Arabidopsis thaliana DSK2A – Ubiquitin domain-containing protein DSK2a [Q9SII9]

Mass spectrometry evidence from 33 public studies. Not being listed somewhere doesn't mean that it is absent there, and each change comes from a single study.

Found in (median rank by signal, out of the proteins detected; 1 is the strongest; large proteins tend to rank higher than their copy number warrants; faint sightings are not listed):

leaf epidermis; #790 of 3700 (1 study)
leaf epidermis (Arabidopsis thaliana with Fusarium graminearum); #1000 of 3600 (1 study)
embryo; #790 of 1900 (1 study)
seedling; #1400 of 5000 (9 studies, middle half 1200 to 1500)
cell suspension culture; #1600 of 4800 (1 study)
whole plant; #1700 of 4600 (4 studies, 1200 to 2600)
cultured cells; #1700 of 3500 (3 studies, 1600 to 1900)
leaf; #1800 of 3000 (3 studies, 1200 to 2000)
root; #2800 of 7100 (4 studies, 2300 to 4700)
shoot; #2600 of 6000 (3 studies, 2500 to 3900)
seed; #2300 of 4600 (2 studies, 780 to 3900)
mature pollen; #2400 of 3700 (1 study)

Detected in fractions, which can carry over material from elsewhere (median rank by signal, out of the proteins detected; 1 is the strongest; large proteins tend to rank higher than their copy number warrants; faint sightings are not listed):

cell suspension culture, soluble fraction; #520 of 6000 (1 study)

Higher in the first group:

leaves of 28-day-old Arabidopsis thaliana plants | pNHP1 line vs wild type | 1.6× (n=3)
leaves of 28-day-old Arabidopsis thaliana plants | pNHP2 line vs wild type | 1.7× (n=3)
seeds of Arabidopsis thaliana accession Cvi-0 vs seeds of Arabidopsis thaliana accession Col-0 | Cvi-0 vs Col-0, imbibed seeds, polysomal fraction | 3.4× (n=3)
seedlings of Arabidopsis thaliana Col-0 | 150 mM NaCl for 2 days vs untreated, in Col-0 | 3.9× (n=3)
6-day-old Arabidopsis thaliana gun1-102 mutant seedlings | lincomycin vs untreated, in gun1-102 mutant | 1.9× (n=3)

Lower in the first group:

Arabidopsis thaliana suspension cell cultures | phosphite vs phosphate-starved | 1.6× (n=4)
Arabidopsis thaliana cell suspension cultures | light-grown vs dark-grown | 1.6× (n=4)